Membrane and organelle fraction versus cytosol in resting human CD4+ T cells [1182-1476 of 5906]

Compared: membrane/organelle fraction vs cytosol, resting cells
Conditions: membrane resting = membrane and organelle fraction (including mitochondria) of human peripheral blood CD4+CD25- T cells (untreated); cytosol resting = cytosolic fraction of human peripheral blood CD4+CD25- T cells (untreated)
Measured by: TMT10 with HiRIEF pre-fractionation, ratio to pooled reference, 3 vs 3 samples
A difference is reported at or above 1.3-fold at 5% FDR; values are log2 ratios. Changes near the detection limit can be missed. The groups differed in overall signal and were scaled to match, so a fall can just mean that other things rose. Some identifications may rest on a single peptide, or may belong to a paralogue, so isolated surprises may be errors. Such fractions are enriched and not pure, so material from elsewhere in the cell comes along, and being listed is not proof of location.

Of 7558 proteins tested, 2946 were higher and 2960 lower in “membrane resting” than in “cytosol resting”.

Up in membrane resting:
FAM136A Protein FAM136A | +2.2, 3/3 agree
KIAA0319L KIAA0319 like | +2.2, 2/2 agree
DECR1 2,4-dienoyl-CoA reductase [(3E)-enoyl-CoA-producing], mitochondrial | +2.2, 3/3 agree
BCKDHA 2-oxoisovalerate dehydrogenase subunit alpha, mitochondrial | +2.2, 3/3 agree
KIAA1324 | +2.2, 2/2 agree
TMX4 Thioredoxin-related transmembrane protein 4 | +2.2, 3/3 agree
PDIA3 Protein disulfide-isomerase A3 | +2.2, 3/3 agree
ACADM Medium-chain specific acyl-CoA dehydrogenase, mitochondrial | +2.2, 3/3 agree
ACOT9 Acyl-coenzyme A thioesterase 9, mitochondrial | +2.2, 3/3 agree
MRPS26 Small ribosomal subunit protein mS26 | +2.2, 3/3 agree
ZFPL1 Zinc finger protein-like 1 | +2.2, 3/3 agree
FOXP1 Forkhead box protein P1 | +2.1, 3/3 agree
ITPR3 Inositol 1,4,5-trisphosphate-gated calcium channel ITPR3 | +2.1, 3/3 agree
PCK2 Phosphoenolpyruvate carboxykinase [GTP], mitochondrial | +2.1, 3/3 agree
TIMM9 Mitochondrial import inner membrane translocase subunit Tim9 | +2.1, 3/3 agree
ALDH1B1 Aldehyde dehydrogenase X, mitochondrial | +2.1, 3/3 agree
SAMM50 Sorting and assembly machinery component 50 homolog | +2.1, 3/3 agree
ATP5ME ATP synthase F(0) complex subunit e, mitochondrial | +2.1, 3/3 agree
PEX11B Peroxisomal membrane protein 11B | +2.1, 3/3 agree
MCEE Methylmalonyl-CoA epimerase, mitochondrial | +2.1, 3/3 agree
LPCAT4 Lysophospholipid acyltransferase LPCAT4 | +2.1, 3/3 agree
EMC4 ER membrane protein complex subunit 4 | +2.1, 3/3 agree
AARS2 Alanine--tRNA ligase, mitochondrial | +2.1, 3/3 agree
AGPS Alkyldihydroxyacetonephosphate synthase, peroxisomal | +2.1, 3/3 agree
SLC27A1 Long-chain fatty acid transport protein 1 | +2.1, 3/3 agree
CLCN7 chloride voltage-gated channel 7 | +2.1, 3/3 agree
CALR Calreticulin | +2.1, 3/3 agree
POMGNT1 Protein O-linked-mannose beta-1,2-N-acetylglucosaminyltransferase 1 | +2.1, 3/3 agree
SLC25A40 Mitochondrial glutathione transporter SLC25A40 | +2.1, 3/3 agree
TIMM29 Mitochondrial import inner membrane translocase subunit Tim29 | +2.1, 3/3 agree
GPR108 Protein GPR108 | +2.1, 3/3 agree
TMEM33 transmembrane protein 33 | +2.1, 3/3 agree
DGKE diacylglycerol kinase epsilon | +2.1, 3/3 agree
PTPN1 Tyrosine-protein phosphatase non-receptor type 1 | +2.1, 3/3 agree
LSS Lanosterol synthase | +2.1, 3/3 agree
TAPBP Tapasin | +2.1, 3/3 agree
RMDN3 Regulator of microtubule dynamics protein 3 | +2.1, 3/3 agree
NDUFA12 NADH dehydrogenase [ubiquinone] 1 alpha subcomplex subunit 12 | +2.1, 3/3 agree
L2HGDH L-2-hydroxyglutarate dehydrogenase, mitochondrial | +2.1, 3/3 agree
FECH Ferrochelatase, mitochondrial | +2.1, 3/3 agree
COX5B Cytochrome c oxidase subunit 5B, mitochondrial | +2.1, 3/3 agree
LRPPRC Leucine-rich PPR motif-containing protein, mitochondrial | +2.1, 3/3 agree
HCCS Holocytochrome c-type synthase | +2.1, 3/3 agree
OXCT1 Succinyl-CoA:3-ketoacid coenzyme A transferase 1, mitochondrial | +2.1, 3/3 agree
RAB29 Ras-related protein Rab-7L1 | +2.1, 3/3 agree
APMAP Adipocyte plasma membrane-associated protein | +2.1, 3/3 agree
TIMM50 Mitochondrial import inner membrane translocase subunit TIM50 | +2.1, 3/3 agree
BET1L Bet1 golgi vesicular membrane trafficking protein like | +2.1, 3/3 agree
NFXL1 NF-X1-type zinc finger protein NFXL1 | +2.1, 3/3 agree
ABCD2 ATP-binding cassette sub-family D member 2 | +2.1, 3/3 agree
DNAJA3 DnaJ homolog subfamily A member 3, mitochondrial | +2.1, 3/3 agree
MRPS16 Small ribosomal subunit protein bS16m | +2.1, 3/3 agree
PHB2 Prohibitin-2 | +2.1, 3/3 agree
ALDH6A1 Methylmalonate-semialdehyde/malonate-semialdehyde dehydrogenase [acylating], mitochondrial | +2.1, 3/3 agree
SGPP1 Sphingosine-1-phosphate phosphatase 1 | +2.1, 3/3 agree
IDH2 Isocitrate dehydrogenase [NADP], mitochondrial | +2.1, 3/3 agree
ENDOG Endonuclease G, mitochondrial | +2.1, 3/3 agree
COX7A2L Cytochrome c oxidase subunit 7A2-like, mitochondrial | +2.1, 3/3 agree
ZMPSTE24 CAAX prenyl protease 1 homolog | +2.1, 3/3 agree
COQ5 2-methoxy-6-polyprenyl-1,4-benzoquinol methylase, mitochondrial | +2.1, 3/3 agree
SLC25A3 Solute carrier family 25 member 3 | +2.1, 3/3 agree
TOR1A Torsin-1A | +2.1, 3/3 agree
RARS2 Probable arginine--tRNA ligase, mitochondrial | +2.1, 3/3 agree
CCNL1 Cyclin-L1 | +2.1, 3/3 agree
PON2 paraoxonase 2 | +2.1, 3/3 agree
MRPS35 Small ribosomal subunit protein mS35 | +2.1, 3/3 agree
AGMAT Guanidino acid hydrolase, mitochondrial | +2.1, 3/3 agree
PNPLA8 Calcium-independent phospholipase A2-gamma | +2.1, 3/3 agree
PMPCA Mitochondrial-processing peptidase subunit alpha | +2.1, 3/3 agree
ATP5F1D ATP synthase F(1) complex subunit delta, mitochondrial | +2.1, 3/3 agree
RP2 Protein XRP2 | +2.1, 3/3 agree
TOR1AIP2 Torsin-1A-interacting protein 2 | +2.1, 3/3 agree
HSD17B4 hydroxysteroid 17-beta dehydrogenase 4 | +2.1, 3/3 agree
PIGH phosphatidylinositol glycan anchor biosynthesis class H | +2.1, 2/2 agree
NDUFA13 NADH dehydrogenase [ubiquinone] 1 alpha subcomplex subunit 13 | +2.1, 3/3 agree
WFS1 Wolframin | +2.1, 3/3 agree
TGFB1 Transforming growth factor beta-1 proprotein | +2.1, 3/3 agree
TDRKH tudor and KH domain containing | +2.1, 3/3 agree
PCYOX1L Prenylcysteine oxidase 1-like | +2.1, 3/3 agree
GNB2 Guanine nucleotide-binding protein G(I)/G(S)/G(T) subunit beta-2 | +2.1, 3/3 agree
MTDH Protein LYRIC | +2.1, 3/3 agree
MRPL20 Large ribosomal subunit protein bL20m | +2.1, 3/3 agree
ACADS Short-chain specific acyl-CoA dehydrogenase, mitochondrial | +2.1, 3/3 agree
PDPR Pyruvate dehydrogenase phosphatase regulatory subunit, mitochondrial | +2.1, 3/3 agree
NDUFA7 NADH dehydrogenase [ubiquinone] 1 alpha subcomplex subunit 7 | +2.1, 3/3 agree
ARC Activity-regulated cytoskeleton-associated protein | +2.1, 2/2 agree
CRAT Carnitine O-acetyltransferase | +2.1, 3/3 agree
MIA2 Melanoma inhibitory activity protein 2 | +2.1, 3/3 agree
KRAS GTPase KRas | +2.1, 3/3 agree
TMEM120A transmembrane protein 120A | +2.1, 3/3 agree
TMEM134 transmembrane protein 134 | +2.1, 3/3 agree
CCDC167 Coiled-coil domain-containing protein 167 | +2.1, 2/2 agree
MRPL44 Large ribosomal subunit protein mL44 | +2.1, 3/3 agree
ACOX3 Peroxisomal acyl-coenzyme A oxidase 3 | +2.1, 3/3 agree
SYNJ2BP-COX16 SYNJ2BP-COX16 readthrough | +2.1, 3/3 agree
MRPL45 Large ribosomal subunit protein mL45 | +2.1, 3/3 agree
PIEZO1 Piezo-type mechanosensitive ion channel component 1 | +2.1, 3/3 agree
COMTD1 Catechol O-methyltransferase domain-containing protein 1 | +2.1, 3/3 agree
SUCLA2 succinate-CoA ligase ADP-forming beta subunit | +2.1, 3/3 agree
MAN1A1 Mannosyl-oligosaccharide 1,2-alpha-mannosidase IA | +2.1, 3/3 agree
CYC1 Cytochrome c1, heme protein, mitochondrial | +2.1, 3/3 agree
COX11 Cytochrome c oxidase assembly protein COX11, mitochondrial | +2.1, 3/3 agree
ERBIN erbb2 interacting protein | +2.1, 3/3 agree
RAB2A Ras-related protein Rab-2A | +2.1, 3/3 agree
PCCA Propionyl-CoA carboxylase alpha chain, mitochondrial | +2.1, 3/3 agree
FDX1 Adrenodoxin, mitochondrial | +2.1, 3/3 agree
BAD Bcl2-associated agonist of cell death | +2.1, 3/3 agree
OS9 Protein OS-9 | +2.1, 2/2 agree
SUPV3L1 ATP-dependent RNA helicase SUPV3L1, mitochondrial | +2.1, 3/3 agree
RRBP1 Ribosome-binding protein 1 | +2.1, 3/3 agree
TESPA1 Protein TESPA1 | +2.1, 3/3 agree
SPCS3 Signal peptidase complex subunit 3 | +2.1, 3/3 agree
B4GAT1 Beta-1,4-glucuronyltransferase 1 | +2.1, 2/2 agree
VWA8 von Willebrand factor A domain-containing protein 8 | +2.1, 3/3 agree
TMEM192 Transmembrane protein 192 | +2.1, 3/3 agree
SLC25A5 ADP/ATP translocase 2 | +2.1, 3/3 agree
STX7 Syntaxin-7 | +2.1, 3/3 agree
PTPRC Receptor-type tyrosine-protein phosphatase C | +2.1, 3/3 agree
CLEC2D C-type lectin domain family 2 member D | +2.1, 3/3 agree
MRPL50 Large ribosomal subunit protein mL50 | +2.1, 3/3 agree
NFU1 NFU1 iron-sulfur cluster scaffold homolog, mitochondrial | +2.1, 3/3 agree
PRAF2 PRA1 family protein 2 | +2.1, 3/3 agree
PNPLA6 patatin like phospholipase domain containing 6 | +2.1, 3/3 agree
MRPL15 Large ribosomal subunit protein uL15m | +2.1, 3/3 agree
CISD2 CDGSH iron-sulfur domain-containing protein 2 | +2.1, 3/3 agree
CRELD2 Protein disulfide isomerase CRELD2 | +2.1, 3/3 agree
RAB27B Ras-related protein Rab-27B | +2.1, 3/3 agree
AK3 GTP:AMP phosphotransferase AK3, mitochondrial | +2.1, 3/3 agree
GPD2 Glycerol-3-phosphate dehydrogenase, mitochondrial | +2.1, 3/3 agree
SLC17A5 Sialin | +2.1, 3/3 agree
IDH3G Isocitrate dehydrogenase [NAD] subunit gamma, mitochondrial | +2.0, 3/3 agree
LMAN2 Vesicular integral-membrane protein VIP36 | +2.0, 3/3 agree
HMGCL Hydroxymethylglutaryl-CoA lyase, mitochondrial | +2.0, 3/3 agree
TUFM Elongation factor Tu, mitochondrial | +2.0, 3/3 agree
BCKDHB 2-oxoisovalerate dehydrogenase subunit beta, mitochondrial | +2.0, 3/3 agree
MXRA7 Matrix-remodeling-associated protein 7 | +2.0, 3/3 agree
SPTLC2 Serine palmitoyltransferase 2 | +2.0, 3/3 agree
PI16 Peptidase inhibitor 16 | +2.0, 3/3 agree
KCNA3 Potassium voltage-gated channel subfamily A member 3 | +2.0, 3/3 agree
PDHX pyruvate dehydrogenase complex component X | +2.0, 3/3 agree
TSPAN2 tetraspanin 2 | +2.0, 2/2 agree
RDH14 Retinol dehydrogenase 14 | +2.0, 3/3 agree
DNAJC5 DnaJ homolog subfamily C member 5 | +2.0, 3/3 agree
ATP5IF1 ATPase inhibitor, mitochondrial | +2.0, 3/3 agree
COX6B1 cytochrome c oxidase subunit 6B1 | +2.0, 3/3 agree
XPNPEP3 Xaa-Pro aminopeptidase 3 | +2.0, 3/3 agree
RALA Ras-related protein Ral-A | +2.0, 3/3 agree

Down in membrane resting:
HN1L hematological and neurological expressed 1-like | -1.7, 3/3 agree
IFIT1 Antiviral innate immune response effector IFIT1 | -1.7, 3/3 agree
CAPN2 Calpain-2 catalytic subunit | -1.7, 3/3 agree
PPP5C protein phosphatase 5 catalytic subunit | -1.7, 3/3 agree
FBXO3 F-box only protein 3 | -1.7, 3/3 agree
TBC1D7 TBC1 domain family member 7 | -1.7, 3/3 agree
LXN Latexin | -1.7, 3/3 agree
SLK STE20-like serine/threonine-protein kinase | -1.7, 3/3 agree
NUDT5 ADP-sugar pyrophosphatase | -1.7, 3/3 agree
PSMG3 Proteasome assembly chaperone 3 | -1.7, 3/3 agree
RENBP N-acylglucosamine 2-epimerase | -1.7, 3/3 agree
UBE2F NEDD8-conjugating enzyme UBE2F | -1.7, 3/3 agree
ACO1 Cytoplasmic aconitate hydratase | -1.7, 3/3 agree
NPEPPS aminopeptidase puromycin sensitive | -1.7, 3/3 agree
INPP4A Inositol polyphosphate-4-phosphatase type I A | -1.7, 3/3 agree
SKIC3 Superkiller complex protein 3 | -1.7, 3/3 agree
AACS Acetoacetyl-CoA synthetase | -1.7, 3/3 agree
PPP6R2 Serine/threonine-protein phosphatase 6 regulatory subunit 2 | -1.7, 3/3 agree
WDCP WD repeat and coiled-coil-containing protein | -1.7, 3/3 agree
RPS11 Small ribosomal subunit protein uS17 | -1.7, 3/3 agree
PPID Peptidyl-prolyl cis-trans isomerase D | -1.7, 3/3 agree
DGKA Diacylglycerol kinase alpha | -1.7, 3/3 agree
BCL10 B-cell CLL/lymphoma 10 | -1.7, 3/3 agree
CLIC4 Chloride intracellular channel protein 4 | -1.7, 3/3 agree
KCMF1 E3 ubiquitin-protein ligase KCMF1 | -1.7, 3/3 agree
STAM Signal transducing adapter molecule 1 | -1.7, 3/3 agree
KIF5B Kinesin-1 heavy chain | -1.7, 3/3 agree
EIF3E Eukaryotic translation initiation factor 3 subunit E | -1.7, 3/3 agree
FAM168A Protein FAM168A | -1.7, 3/3 agree
GLOD4 Glyoxalase domain-containing protein 4 | -1.7, 3/3 agree
CIAO3 Cytosolic iron-sulfur assembly component 3 | -1.7, 3/3 agree
DPH2 2-(3-amino-3-carboxypropyl)histidine synthase subunit 2 | -1.7, 3/3 agree
CAB39 Calcium-binding protein 39 | -1.7, 3/3 agree
EIF3J Eukaryotic translation initiation factor 3 subunit J | -1.7, 3/3 agree
DDX60 Probable ATP-dependent RNA helicase DDX60 | -1.7, 3/3 agree
NFKB1 Nuclear factor NF-kappa-B p105 subunit | -1.7, 3/3 agree
CMBL Carboxymethylenebutenolidase homolog | -1.7, 2/2 agree
ARPC2 Actin-related protein 2/3 complex subunit 2 | -1.7, 3/3 agree
UBA6 Ubiquitin-like modifier-activating enzyme 6 | -1.7, 3/3 agree
NUDT2 Bis(5'-nucleosyl)-tetraphosphatase [asymmetrical] | -1.7, 3/3 agree
DDT D-dopachrome decarboxylase | -1.7, 3/3 agree
RPS3 Small ribosomal subunit protein uS3 | -1.7, 3/3 agree
MYH11 Myosin-11 | -1.7, 2/2 agree
NMD3 60S ribosomal export protein NMD3 | -1.7, 3/3 agree
USP24 Ubiquitin carboxyl-terminal hydrolase 24 | -1.7, 3/3 agree
HYPK Huntingtin-interacting protein K | -1.7, 3/3 agree
FBXO4 F-box protein 4 | -1.7, 3/3 agree
TIGAR Fructose-2,6-bisphosphatase TIGAR | -1.7, 3/3 agree
ACYP1 Acylphosphatase-1 | -1.7, 3/3 agree
TANGO2 Transport and Golgi organization protein 2 homolog | -1.7, 3/3 agree
POTEI POTE ankyrin domain family member I | -1.7, 3/3 agree
ACTR1A Alpha-centractin | -1.7, 3/3 agree
THOP1 Thimet oligopeptidase | -1.7, 3/3 agree
USP9X Ubiquitin carboxyl-terminal hydrolase 9X | -1.7, 3/3 agree
PLEK Pleckstrin | -1.7, 3/3 agree
ANXA6 Annexin A6 | -1.7, 3/3 agree
TPK1 thiamin pyrophosphokinase 1 | -1.7, 3/3 agree
KIF1B Kinesin-like protein KIF1B | -1.7, 3/3 agree
TNPO3 Transportin-3 | -1.7, 3/3 agree
ACY1 Aminoacylase-1 | -1.7, 3/3 agree
NEDD4 E3 ubiquitin-protein ligase NEDD4 | -1.7, 3/3 agree
PPM1F Protein phosphatase 1F | -1.7, 3/3 agree
FERMT3 Fermitin family homolog 3 | -1.7, 3/3 agree
HEXD Hexosaminidase D | -1.7, 2/2 agree
RNPEPL1 Aminopeptidase RNPEPL1 | -1.7, 2/2 agree
PPP2R5A Serine/threonine-protein phosphatase 2A 56 kDa regulatory subunit alpha isoform | -1.7, 3/3 agree
CAMK4 Calcium/calmodulin-dependent protein kinase type IV | -1.7, 3/3 agree
LBH limb bud and heart development | -1.7, 3/3 agree
GSTM4 glutathione S-transferase mu 4 | -1.7, 3/3 agree
EML3 Echinoderm microtubule-associated protein-like 3 | -1.7, 3/3 agree
CARD17 caspase recruitment domain family member 17 | -1.7, 3/3 agree
KIAA0513 Uncharacterized protein KIAA0513 | -1.7, 3/3 agree
HSPBP1 Hsp70-binding protein 1 | -1.7, 3/3 agree
SEPTIN9 Septin-9 | -1.7, 3/3 agree
CCDC43 Coiled-coil domain-containing protein 43 | -1.7, 3/3 agree
PIK3CA Phosphatidylinositol 4,5-bisphosphate 3-kinase catalytic subunit alpha isoform | -1.7, 3/3 agree
KLC4 Kinesin light chain 4 | -1.7, 3/3 agree
DOP1B Protein DOP1B | -1.7, 3/3 agree
SEC24D Protein transport protein Sec24D | -1.7, 3/3 agree
LHPP Phospholysine phosphohistidine inorganic pyrophosphate phosphatase | -1.7, 3/3 agree
IFT25 Intraflagellar transport protein 25 homolog | -1.7, 3/3 agree
CASP7 Caspase-7 | -1.7, 3/3 agree
DCTD Deoxycytidylate deaminase | -1.7, 3/3 agree
CLIP1 CAP-Gly domain-containing linker protein 1 | -1.7, 3/3 agree
XPNPEP1 Xaa-Pro aminopeptidase 1 | -1.7, 3/3 agree
YDJC Carbohydrate deacetylase | -1.7, 2/2 agree
PRKCQ Protein kinase C theta type | -1.6, 3/3 agree
RCSD1 CapZ-interacting protein | -1.6, 3/3 agree
PGM2 Phosphopentomutase | -1.6, 3/3 agree
PIK3R1 Phosphatidylinositol 3-kinase regulatory subunit alpha | -1.6, 3/3 agree
EPRS1 Bifunctional glutamate/proline--tRNA ligase | -1.6, 3/3 agree
RAPGEF1 Rap guanine nucleotide exchange factor 1 | -1.6, 3/3 agree
GPN1 GPN-loop GTPase 1 | -1.6, 3/3 agree
FTH1 Ferritin heavy chain | -1.6, 3/3 agree
SMYD2 N-lysine methyltransferase SMYD2 | -1.6, 3/3 agree
TALDO1 Transaldolase | -1.6, 3/3 agree
PFKP ATP-dependent 6-phosphofructokinase, platelet type | -1.6, 3/3 agree
C14orf119 Uncharacterized protein C14orf119 | -1.6, 2/2 agree
MOB2 MOB kinase activator 2 | -1.6, 3/3 agree
EVL Ena/VASP-like protein | -1.6, 3/3 agree
RPS24 ribosomal protein S24 | -1.6, 3/3 agree
CIAO2A Cytosolic iron-sulfur assembly component 2A | -1.6, 3/3 agree
DAZAP2 DAZ-associated protein 2 | -1.6, 2/2 agree
CORO1A Coronin-1A | -1.6, 3/3 agree
PCYT2 Ethanolamine-phosphate cytidylyltransferase | -1.6, 3/3 agree
SH3BP2 SH3 domain binding protein 2 | -1.6, 2/2 agree
SAT2 spermidine/spermine N1-acetyltransferase family member 2 | -1.6, 3/3 agree
EIF2A Eukaryotic translation initiation factor 2A | -1.6, 3/3 agree
MAP2K4 Dual specificity mitogen-activated protein kinase kinase 4 | -1.6, 3/3 agree
COMMD4 COMM domain-containing protein 4 | -1.6, 3/3 agree
YWHAB 14-3-3 protein beta/alpha | -1.6, 3/3 agree
MTAP methylthioadenosine phosphorylase | -1.6, 3/3 agree
AMDHD2 N-acetylglucosamine-6-phosphate deacetylase | -1.6, 3/3 agree
ARPC4 Actin-related protein 2/3 complex subunit 4 | -1.6, 3/3 agree
KIF3A Kinesin-like protein KIF3A | -1.6, 3/3 agree
PYROXD1 Pyridine nucleotide-disulfide oxidoreductase domain-containing protein 1 | -1.6, 3/3 agree
PPP1R12C protein phosphatase 1 regulatory subunit 12C | -1.6, 3/3 agree
UBAC1 Ubiquitin-associated domain-containing protein 1 | -1.6, 3/3 agree
GRAP2 GRB2-related adapter protein 2 | -1.6, 3/3 agree
VAV2 Guanine nucleotide exchange factor VAV2 | -1.6, 3/3 agree
MAPT Microtubule-associated protein tau | -1.6, 2/2 agree
IDH1 Isocitrate dehydrogenase [NADP] cytoplasmic | -1.6, 3/3 agree
FNTA farnesyltransferase, CAAX box, alpha | -1.6, 3/3 agree
UBE2Z Ubiquitin-conjugating enzyme E2 Z | -1.6, 3/3 agree
CRYZL1 Quinone oxidoreductase-like protein 1 | -1.6, 3/3 agree
UPP1 Uridine phosphorylase 1 | -1.6, 3/3 agree
PDLIM5 PDZ and LIM domain protein 5 | -1.6, 3/3 agree
DSTN Destrin | -1.6, 3/3 agree
CAPN1 Calpain-1 catalytic subunit | -1.6, 3/3 agree
SRI sorcin | -1.6, 3/3 agree
MAPKAPK3 MAP kinase-activated protein kinase 3 | -1.6, 3/3 agree
FARSB Phenylalanine--tRNA ligase beta subunit | -1.6, 3/3 agree
PRPSAP1 Phosphoribosyl pyrophosphate synthase-associated protein 1 | -1.6, 3/3 agree
CHMP7 Charged multivesicular body protein 7 | -1.6, 3/3 agree
PPP2R2A Serine/threonine-protein phosphatase 2A 55 kDa regulatory subunit B alpha isoform | -1.6, 3/3 agree
ACAP1 ArfGAP with coiled-coil, ankyrin repeat and PH domains 1 | -1.6, 3/3 agree
CAPS calcyphosine | -1.6, 2/2 agree
EIF4G3 eukaryotic translation initiation factor 4 gamma 3 | -1.6, 3/3 agree
CDK2 Cyclin-dependent kinase 2 | -1.6, 3/3 agree
SEPT3 septin 3 | -1.6, 3/3 agree
PTMA prothymosin, alpha | -1.6, 3/3 agree
DCTN4 Dynactin subunit 4 | -1.6, 3/3 agree
MAPK3 Mitogen-activated protein kinase 3 | -1.6, 3/3 agree
DPYSL2 Dihydropyrimidinase-related protein 2 | -1.6, 3/3 agree
NIT2 Omega-amidase NIT2 | -1.6, 3/3 agree
RANGRF Ran guanine nucleotide release factor | -1.6, 3/3 agree
UBFD1 ubiquitin family domain containing 1 | -1.6, 3/3 agree
DSCR3 DSCR3 arrestin fold containing | -1.6, 3/3 agree